F12, HGF activator in Gallus gallus

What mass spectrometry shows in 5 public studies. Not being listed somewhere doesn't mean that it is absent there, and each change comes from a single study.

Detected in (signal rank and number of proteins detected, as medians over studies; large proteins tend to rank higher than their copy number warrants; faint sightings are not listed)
* blood plasma	#92 of 410 (2 studies, 86 to 98)
* egg yolk	#55 of 110 (1 study)
* liver	#2500 of 5300 (1 study)

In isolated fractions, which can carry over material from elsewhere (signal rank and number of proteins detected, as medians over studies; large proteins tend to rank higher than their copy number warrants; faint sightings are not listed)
* egg yolk, extracellular vesicles	#120 of 490 (1 study)